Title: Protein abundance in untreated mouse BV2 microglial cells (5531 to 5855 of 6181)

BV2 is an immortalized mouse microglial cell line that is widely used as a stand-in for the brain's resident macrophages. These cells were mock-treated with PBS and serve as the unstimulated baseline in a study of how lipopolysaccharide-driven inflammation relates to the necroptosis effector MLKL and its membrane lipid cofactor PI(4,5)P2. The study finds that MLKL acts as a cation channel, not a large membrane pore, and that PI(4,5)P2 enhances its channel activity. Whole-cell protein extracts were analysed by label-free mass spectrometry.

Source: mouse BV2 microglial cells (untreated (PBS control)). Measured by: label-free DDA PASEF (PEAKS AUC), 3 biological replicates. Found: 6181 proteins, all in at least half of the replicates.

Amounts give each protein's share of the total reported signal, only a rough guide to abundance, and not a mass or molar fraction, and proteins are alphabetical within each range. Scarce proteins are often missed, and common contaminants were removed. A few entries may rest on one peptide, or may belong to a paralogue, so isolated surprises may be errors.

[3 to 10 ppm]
gene,accession,name
Abhd17b,Q7M759,Alpha/beta hydrolase domain-containing protein 17B
Abi3,Q8BYZ1,ABI gene family member 3
Acp2,P24638,Lysosomal acid phosphatase
Add3,Q9QYB5,Gamma-adducin
Adgrl2,Q8JZZ7,Adhesion G protein-coupled receptor L2
Aff4,Q9ESC8,AF4/FMR2 family member 4
Agap3,Q8VHH5,"Arf-GAP with GTPase, ANK repeat and PH domain-containing protein 3"
Ahsa2,Q8N9S3,Activator of 90 kDa heat shock protein ATPase homolog 2
Akr1c13,Q8VC28,Aldo-keto reductase family 1 member C13
Aldh6a1,Q9EQ20,"Methylmalonate-semialdehyde/malonate-semialdehyde dehydrogenase [acylating], mitochondrial"
Alg1,Q921Q3,Chitobiosyldiphosphodolichol beta-mannosyltransferase
Alpl,P09242,"Alkaline phosphatase, tissue-nonspecific isozyme"
Amotl1,Q9D4H4,Angiomotin-like protein 1
Appl2,Q8K3G9,DCC-interacting protein 13-beta
Arfrp1,Q8BXL7,ADP-ribosylation factor-related protein 1
Arpc1a,Q9R0Q6,Actin-related protein 2/3 complex subunit 1A
Asap1,Q9QWY8,"Arf-GAP with SH3 domain, ANK repeat and PH domain-containing protein 1"
Ash1l,Q99MY8,Histone-lysine N-methyltransferase ASH1L
Atg2a,Q6P4T0,Autophagy-related protein 2 homolog A
Atn1,O35126,Atrophin-1
B3GNT2,Q9Z222,"N-acetyllactosaminide beta-1,3-N-acetylglucosaminyltransferase 2"
Bcl7c,O08664,B-cell CLL/lymphoma 7 protein family member C
Brca2,P97929,Breast cancer type 2 susceptibility protein homolog
Btrc,Q3ULA2,F-box/WD repeat-containing protein 1A
Camlg,P49070,Guided entry of tail-anchored proteins factor CAMLG
Ccdc127,Q3TC33,Coiled-coil domain-containing protein 127
Ccdc9b,A3KGF9,Coiled-coil domain-containing protein 9B
Cdk14,O35495,Cyclin-dependent kinase 14
Cdyl,Q9WTK2,Chromodomain Y-like protein
Cebpd,Q00322,CCAAT/enhancer-binding protein delta
Cep78,Q6IRU7,Centrosomal protein of 78 kDa
Cerk,Q8K4Q7,Ceramide kinase
Cfap20,Q8BTU1,Cilia- and flagella-associated protein 20
Chmp1a,Q921W0,Charged multivesicular body protein 1a
Churc1,Q6DG52,Protein Churchill
Ckap2l,Q7TS74,Cytoskeleton-associated protein 2-like
Cmtm4,Q8CJ61,CKLF-like MARVEL transmembrane domain-containing protein 4
Coil,Q5SU73,Coilin
Col13a1,Q9R1N9,Collagen alpha-1(XIII) chain
Col4a1,P02463,Collagen alpha-1(IV) chain
Coq6,Q8R1S0,"Ubiquinone biosynthesis monooxygenase COQ6, mitochondrial"
Cox6b1,P56391,Cytochrome c oxidase subunit 6B1
Ctif,Q6PEE2,CBP80/20-dependent translation initiation factor
Dcun1d2,Q8BZJ7,DCN1-like protein 2
Dennd11,Q3UHG7,DENN domain-containing protein 11
Depdc7,Q91WS7,DEP domain-containing protein 7
Des,P31001,Desmin
Dtx2,Q8R3P2,Probable E3 ubiquitin-protein ligase DTX2
Emc4,Q9CZX9,ER membrane protein complex subunit 4
Emc6,Q9CQW0,ER membrane protein complex subunit 6
Emsy,Q8BMB0,BRCA2-interacting transcriptional repressor EMSY
Epb41l5,Q8BGS1,Band 4.1-like protein 5
Ercc4,Q9QZD4,DNA repair endonuclease XPF
Fbll1,Q80WS3,RNA 2'-O-methyltransferase FBLL1
Fbxo28,Q8BIG4,F-box only protein 28
Fbxo3,Q9DC63,F-box only protein 3
Fbxo42,Q6PDJ6,F-box only protein 42
Fchsd2,Q3USJ8,F-BAR and double SH3 domains protein 2
Fiz1,Q9WTJ4,Flt3-interacting zinc finger protein 1
Galm,Q8K157,Galactose mutarotase
Galnt6,Q8C7U7,Polypeptide N-acetylgalactosaminyltransferase 6
Gcc1,Q9D4H2,GRIP and coiled-coil domain-containing protein 1
Get1,Q8K0D7,Guided entry of tail-anchored proteins factor 1
Gnb3,Q61011,Guanine nucleotide-binding protein G(I)/G(S)/G(T) subunit beta-3
Gns,Q8BFR4,N-acetylglucosamine-6-sulfatase
Golga1,Q9CW79,Golgin subfamily A member 1
Gpat3,Q8C0N2,Glycerol-3-phosphate acyltransferase 3
Gpc3,Q8CFZ4,Glypican-3
Gpd1,P13707,"Glycerol-3-phosphate dehydrogenase [NAD(+)], cytoplasmic"
Gstm2,P15626,Glutathione S-transferase Mu 2
Gtpbp6,Q3U6U5,Putative GTP-binding protein 6
Gzf1,Q4VBD9,GDNF-inducible zinc finger protein 1
H1-2,P15864,Histone H1.2
Hip1r,Q9JKY5,Huntingtin-interacting protein 1-related protein
Hmbs,P22907,Porphobilinogen deaminase
Homer1,Q9Z2Y3,Homer protein homolog 1
Hsbp1,Q9CQZ1,Heat shock factor-binding protein 1
Ifit3,Q64345,Interferon-induced protein with tetratricopeptide repeats 3
Il6ra,P22272,Interleukin-6 receptor subunit alpha
Impact,O55091,Protein IMPACT
Iqgap2,Q3UQ44,Ras GTPase-activating-like protein IQGAP2
Irf9,Q61179,Interferon regulatory factor 9
Isca1,Q9D924,"Iron-sulfur cluster assembly 1 homolog, mitochondrial"
Isca2,Q9DCB8,"Iron-sulfur cluster assembly 2 homolog, mitochondrial"
Itgb1bp1,O35671,Integrin beta-1-binding protein 1
Jade3,Q6IE82,Protein Jade-3
Jun,P05627,Transcription factor Jun
Kctd20,Q8CDD8,BTB/POZ domain-containing protein KCTD20
Kdm4a,Q8BW72,Lysine-specific demethylase 4A
Kdm5d,Q62240,Lysine-specific demethylase 5D
Keap1,Q9Z2X8,Kelch-like ECH-associated protein 1
Kif1b,Q60575,Kinesin-like protein KIF1B
Klhl7,Q8BUL5,Kelch-like protein 7
Kras,P32883,GTPase KRas
Kyat3,Q71RI9,Kynurenine--oxoglutarate transaminase 3
Lamp1,P11438,Lysosome-associated membrane glycoprotein 1
Lclat1,Q3UN02,Lysocardiolipin acyltransferase 1
Leng8,Q8CBY3,Leukocyte receptor cluster member 8 homolog
Lhfpl2,Q8BGA2,LHFPL tetraspan subfamily member 2 protein
Lpcat4,Q6NVG1,Lysophospholipid acyltransferase LPCAT4
Lxn,P70202,Latexin
Lyplal1,Q3UFF7,Lysophospholipase-like protein 1
Mblac1,Q8BWY4,Metallo-beta-lactamase domain-containing protein 1
Mcrip1,Q3UGS4,Mapk-regulated corepressor-interacting protein 1
Mecp2,Q9Z2D6,Methyl-CpG-binding protein 2
Mfn1,Q811U4,Mitofusin-1
Mier1,Q5UAK0,Mesoderm induction early response protein 1
Mlxip,Q2VPU4,MLX-interacting protein
Mmgt2,Q8R3L0,Membrane magnesium transporter 2
Mob2,Q8VI63,MOB kinase activator 2
Morc2b,Q8C5W4,ATPase MORC2B
Mpc1,P63030,Mitochondrial pyruvate carrier 1
Mrpl41,Q9CQN7,Large ribosomal subunit protein mL41
Mtres1,Q9CQF4,Mitochondrial transcription rescue factor 1
Myadm,O35682,Myeloid-associated differentiation marker
Myl6b,Q8CI43,Myosin light chain 6B
Myo1f,P70248,Unconventional myosin-If
Mzt1,Q8BUR9,Mitotic-spindle organizing protein 1
Napb,P28663,Beta-soluble NSF attachment protein
Nedd4,P46935,E3 ubiquitin-protein ligase NEDD4
Nfia,Q02780,Nuclear factor 1 A-type
Nfx1,B1AY10,Transcriptional repressor NF-X1
Nop10,Q9CQS2,H/ACA ribonucleoprotein complex subunit 3
Nrbf2,Q8VCQ3,Nuclear receptor-binding factor 2
Nsl1,Q8K305,Kinetochore-associated protein NSL1 homolog
Ntan1,Q64311,Protein N-terminal asparagine amidohydrolase
Nudt1,P53368,Oxidized purine nucleoside triphosphate hydrolase
Orc6,Q9WUJ8,Origin recognition complex subunit 6
Oxld1,Q9CR10,Oxidoreductase-like domain-containing protein 1
Parp4,E9PYK3,Protein mono-ADP-ribosyltransferase PARP4
Pecr,Q99MZ7,Peroxisomal trans-2-enoyl-CoA reductase
Pex16,Q91XC9,Peroxisomal membrane protein PEX16
Pgm3,Q9CYR6,Phosphoacetylglucosamine mutase
Phf12,Q5SPL2,PHD finger protein 12
Pif1,Q80SX8,ATP-dependent DNA helicase PIF1
Pkib,Q04758,cAMP-dependent protein kinase inhibitor beta
Pkn2,Q8BWW9,Serine/threonine-protein kinase N2
Plaur,P35456,Urokinase plasminogen activator surface receptor
Pnpla6,Q3TRM4,Patatin-like phospholipase domain-containing protein 6
Polr2f,P61219,"DNA-directed RNA polymerases I, II, and III subunit RPABC2"
Polr2i,P60898,DNA-directed RNA polymerase II subunit RPB9
Polr2l,P62876,"DNA-directed RNA polymerases I, II, and III subunit RPABC5"
Pprc1,Q6NZN1,Peroxisome proliferator-activated receptor gamma coactivator-related protein 1
Praf2,Q9JIG8,PRA1 family protein 2
Prcp,Q7TMR0,Lysosomal Pro-X carboxypeptidase
Prdm10,Q3UTQ7,PR domain zinc finger protein 10
Prelid1,Q8R107,"PRELI domain-containing protein 1, mitochondrial"
Prkag2,Q91WG5,5'-AMP-activated protein kinase subunit gamma-2
Prmt6,Q6NZB1,Protein arginine N-methyltransferase 6
Prr3,Q811B5,Proline-rich protein 3
Pstpip2,Q99M15,Proline-serine-threonine phosphatase-interacting protein 2
Qrsl1,Q9CZN8,"Glutamyl-tRNA(Gln) amidotransferase subunit A, mitochondrial"
Rab29,Q91YQ1,Ras-related protein Rab-7L1
Rab7b,Q8VEA8,Ras-related protein Rab-7b
Rabif,Q91X96,Guanine nucleotide exchange factor MSS4
Rabl6,Q5U3K5,Rab-like protein 6
Rad18,Q9QXK2,E3 ubiquitin-protein ligase RAD18
Rad54b,Q6PFE3,DNA repair and recombination protein RAD54B
Rap2b,P61226,Ras-related protein Rap-2b
Rasgef1b,Q8JZL7,Ras-GEF domain-containing family member 1B
Rbks,Q8R1Q9,Ribokinase
Rbx1,P62878,E3 ubiquitin-protein ligase RBX1
Rcbtb1,Q6NXM2,RCC1 and BTB domain-containing protein 1
Rdh14,Q9ERI6,Retinol dehydrogenase 14
Rftn1,Q6A0D4,Raftlin
Ripk2,P58801,Receptor-interacting serine/threonine-protein kinase 2
Rnf216,P58283,E3 ubiquitin-protein ligase RNF216
Rpusd1,Q8VCZ8,RNA pseudouridylate synthase domain-containing protein 1
Rragb,Q6NTA4,Ras-related GTP-binding protein B
Rsrc2,A2RTL5,Arginine/serine-rich coiled-coil protein 2
Saraf,Q8R3Q0,Store-operated calcium entry-associated regulatory factor
Sass6,Q80UK7,Spindle assembly abnormal protein 6 homolog
Secisbp2l,Q6A098,Selenocysteine insertion sequence-binding protein 2-like
Sema4c,Q64151,Semaphorin-4C
Serinc1,Q9QZI8,Serine incorporator 1
Setd7,Q8VHL1,Histone-lysine N-methyltransferase SETD7
Sfmbt2,Q5DTW2,Scm-like with four MBT domains protein 2
Sfxn2,Q925N2,Sideroflexin-2
Sgf29,Q9DA08,SAGA-associated factor 29
Sh2b1,Q91ZM2,SH2B adapter protein 1
Sh2b2,Q9JID9,SH2B adapter protein 2
Sh3pxd2a,O89032,SH3 and PX domain-containing protein 2A
Shc3,Q61120,SHC-transforming protein 3
Shoc2,O88520,Leucine-rich repeat protein SHOC-2
Slc12a6,Q924N4,Solute carrier family 12 member 6
Slc12a9,Q99MR3,Solute carrier family 12 member 9
Slc15a4,Q91W98,Solute carrier family 15 member 4
Slc25a15,Q9WVD5,Mitochondrial ornithine transporter 1
Slc35e1,Q8CD26,Solute carrier family 35 member E1
Slc7a11,Q9WTR6,Cystine/glutamate transporter
Slc9a8,Q8R4D1,Sodium/hydrogen exchanger 8
Smad4,P97471,Mothers against decapentaplegic homolog 4
Smim12,Q78RX3,Small integral membrane protein 12
Smim29,Q8R043,Small integral membrane protein 29
Sphk2,Q9JIA7,Sphingosine kinase 2
Spice1,Q8C804,Spindle and centriole-associated protein 1
Srebf1,Q9WTN3,Sterol regulatory element-binding protein 1
Srp19,Q9D7A6,Signal recognition particle 19 kDa protein
Srxn1,Q9D975,Sulfiredoxin-1
Ssh3,Q8K330,Protein phosphatase Slingshot homolog 3
St6galnac4,Q9R2B6,"Alpha-N-acetyl-neuraminyl-2,3-beta-galactosyl-1,3-N-acetyl-galactosaminide alpha-2,6-sialyltransferase"
Stard3nl,Q9DCI3,STARD3 N-terminal-like protein
Stim2,P83093,Stromal interaction molecule 2
Stk-ps2,Q8C0V7,Putative sperm motility kinase W
Suv39h2,Q9EQQ0,Histone-lysine N-methyltransferase SUV39H2
Taf5,Q8C092,Transcription initiation factor TFIID subunit 5
Taf9b,Q6NZA9,Transcription initiation factor TFIID subunit 9B
Tal1,P22091,T-cell acute lymphocytic leukemia protein 1 homolog
Tbc1d25,A1A5B6,TBC1 domain family member 25
Tbkbp1,A2A9T0,TANK-binding kinase 1-binding protein 1
Tbrg1,Q3UB74,Transforming growth factor beta regulator 1
Telo2,Q9DC40,Telomere length regulation protein TEL2 homolog
Tent4a,Q6PB75,Terminal nucleotidyltransferase 4A
Tex2,Q6ZPJ0,Testis-expressed protein 2
Tfcp2,Q9ERA0,Alpha-globin transcription factor CP2
Them6,Q80ZW2,Protein THEM6
Tia1,P52912,Cytotoxic granule associated RNA binding protein TIA1
Timm21,Q8CCM6,Mitochondrial import inner membrane translocase subunit Tim21
Tktl1,Q99MX0,Transketolase-like protein 1
Tlcd1,Q99JT6,TLC domain-containing protein 1
Tmem175,Q9CXY1,Endosomal/lysosomal proton channel TMEM175
Tmem186,Q9CR76,Transmembrane protein 186
Tmem258,P61166,Dolichyl-diphosphooligosaccharide--protein glycosyltransferase subunit TMEM258
Tmem63b,Q3TWI9,Mechanosensitive cation channel TMEM63B
Tmem87a,Q8BXN9,Transmembrane protein 87A
Tnks,Q6PFX9,Poly [ADP-ribose] polymerase tankyrase-1
Tom1l2,Q5SRX1,TOM1-like protein 2
Traf3,Q60803,TNF receptor-associated factor 3
Traip,Q8VIG6,E3 ubiquitin-protein ligase TRAIP
Trim11,Q99PQ2,E3 ubiquitin-protein ligase TRIM11
Trim41,Q5NCC3,E3 ubiquitin-protein ligase TRIM41
Trim65,Q8BFW4,E3 ubiquitin-protein ligase TRIM65
Tsen15,Q8R3W5,tRNA-splicing endonuclease subunit Sen15
Tuba1a,P68369,Tubulin alpha-1A chain
Tuba1c,P68373,Tubulin alpha-1C chain
Tubb3,Q9ERD7,Tubulin beta-3 chain
Ubn1,Q4G0F8,Ubinuclein-1
Ugt1a6,Q64435,UDP-glucuronosyltransferase 1A6
Unc119b,Q8C4B4,Protein unc-119 homolog B
Upp1,P52624,Uridine phosphorylase 1
Usf1,Q61069,Upstream stimulatory factor 1
Usp18,Q9WTV6,Ubl carboxyl-terminal hydrolase 18
Usp38,Q8BW70,Ubiquitin carboxyl-terminal hydrolase 38
Vamp2,P63044,Vesicle-associated membrane protein 2
Vezt,Q3ZK22,Vezatin
Vhl,P40338,von Hippel-Lindau disease tumor suppressor
Vkorc1l1,Q6TEK5,Vitamin K epoxide reductase complex subunit 1-like protein 1
Vps37a,Q8CHS8,Vacuolar protein sorting-associated protein 37A
Wars2,Q9CYK1,"Tryptophan--tRNA ligase, mitochondrial"
Wdr41,Q3UDP0,WD repeat-containing protein 41
Wdr54,Q9R0D8,WD repeat-containing protein 54
Xiap,Q60989,E3 ubiquitin-protein ligase XIAP
Xxylt1,Q3U4G3,Xyloside xylosyltransferase 1
Ydjc,Q14BV6,Carbohydrate deacetylase
Yeats2,Q3TUF7,YEATS domain-containing protein 2
Ypel5,P62700,Protein yippee-like 5
Zdhhc17,Q80TN5,Palmitoyltransferase ZDHHC17
Zeb1,Q64318,Zinc finger E-box-binding homeobox 1
Zfyve16,Q80U44,Zinc finger FYVE domain-containing protein 16
Zkscan3,Q91VW9,Zinc finger protein with KRAB and SCAN domains 3
Zmiz1,Q6P1E1,Zinc finger MIZ domain-containing protein 1
Zmynd11,Q8R5C8,Zinc finger MYND domain-containing protein 11
Znf219,Q6IQX8,Zinc finger protein 219
Znf568,E9PYI1,Zinc finger protein 568
Znf706,Q9D115,Zinc finger protein 706
Znf775,Q8BI73,Zinc finger protein 775
Zrsr1,Zrsr1,
Zzz3,Q6KAQ7,ZZ-type zinc finger-containing protein 3

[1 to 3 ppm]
symbol,accession,name
Add1,Q9QYC0,Alpha-adducin
Aldh1a3,Q9JHW9,Retinaldehyde dehydrogenase 3
Aldh3a2,P47740,Aldehyde dehydrogenase family 3 member A2
Alg10b,Q3UGP8,"Dol-P-Glc:Glc(2)Man(9)GlcNAc(2)-PP-Dol alpha-1,2-glucosyltransferase"
Ankmy2,Q3TPE9,Ankyrin repeat and MYND domain-containing protein 2
Braf,P28028,Serine/threonine-protein kinase B-raf
Brf1,Q8CFK2,Transcription factor IIIB 90 kDa subunit
Cab39l,Q9DB16,Calcium-binding protein 39-like
Cd300a,Q6SJQ0,CMRF35-like molecule 8
Cmip,Q9D486,C-Maf-inducing protein
Cnot6,Q8K3P5,CCR4-NOT transcription complex subunit 6
Crbn,Q8C7D2,Protein cereblon
Crot,Q9DC50,Peroxisomal carnitine O-octanoyltransferase
Cst3,P21460,Cystatin-C
Dhx58,Q99J87,ATP-dependent RNA helicase DHX58
Dlg3,P70175,Disks large homolog 3
Eef2kmt,Q3UZW7,Protein-lysine N-methyltransferase EEF2KMT
Efr3a,Q8BG67,Protein EFR3 homolog A
Ehd2,Q8BH64,EH domain-containing protein 2
Elf4,Q9Z2U4,ETS-related transcription factor Elf-4
Fosl2,P47930,Fos-related antigen 2
Gch1,Q05915,GTP cyclohydrolase 1
Glt8d1,Q6NSU3,Glycosyltransferase 8 domain-containing protein 1
Ints2,Q80UK8,Integrator complex subunit 2
Kdm4b,Q91VY5,Lysine-specific demethylase 4B
Kdm5a,Q3UXZ9,Lysine-specific demethylase 5A
Klf13,Q9JJZ6,Krueppel-like factor 13
Klhdc10,Q6PAR0,Kelch domain-containing protein 10
Map3k5,O35099,Mitogen-activated protein kinase kinase kinase 5
Mark1,Q8VHJ5,Serine/threonine-protein kinase MARK1
Mastl,Q8C0P0,Serine/threonine-protein kinase greatwall
Mpeg1,A1L314,Macrophage-expressed gene 1 protein
Mrnip,Q9D1F5,MRN complex-interacting protein
Mrpl18,Q9CQL5,Large ribosomal subunit protein uL18m
Myo7a,P97479,Unconventional myosin-VIIa
Naxd,Q9CZ42,ATP-dependent (S)-NAD(P)H-hydrate dehydratase
Nfil3,O08750,Nuclear factor interleukin-3-regulated protein
Npc1l1,Q6T3U4,NPC1-like intracellular cholesterol transporter 1
Nras,P08556,GTPase NRas
Parva,Q9EPC1,Alpha-parvin
Polk,Q9QUG2,DNA polymerase kappa
Ppp2r2c,Q8BG02,Serine/threonine-protein phosphatase 2A 55 kDa regulatory subunit B gamma isoform
Riok3,Q9DBU3,Serine/threonine-protein kinase RIO3
Slc38a10,Q5I012,Solute carrier family 38 member 10
Slc39a10,Q6P5F6,Zinc transporter ZIP10
Smad2,Q62432,Mothers against decapentaplegic homolog 2
Tab2,Q99K90,TGF-beta-activated kinase 1 and MAP3K7-binding protein 2
Tbck,Q8BM85,TBC domain-containing protein kinase-like protein
Tle3,Q08122,Transducin-like enhancer protein 3
Traf2,P39429,TNF receptor-associated factor 2
Trex1,Q91XB0,Three-prime repair exonuclease 1
Ttc17,E9PVB5,Tetratricopeptide repeat protein 17
Ttc7b,E9Q6P5,Tetratricopeptide repeat protein 7B
Ubxn8,Q9QZ49,UBX domain-containing protein 8
Wdr53,Q9DB94,WD repeat-containing protein 53
Yap1,P46938,Transcriptional coactivator YAP1
Znf668,Q8K2R5,Zinc finger protein 668